## Danio rerio phf2 (Lysine-specific demethylase phf2)

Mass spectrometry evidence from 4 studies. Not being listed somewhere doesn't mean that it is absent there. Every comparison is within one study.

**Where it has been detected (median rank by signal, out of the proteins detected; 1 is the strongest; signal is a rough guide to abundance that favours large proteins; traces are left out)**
larval trunk [no. 1300 of 5700 (1 study)]
larva [no. 3200 of 6000 (1 study)]
embryo [no. 3600 of 7700 (1 study)]
PAC2 cells [no. 4200 of 6400 (1 study)]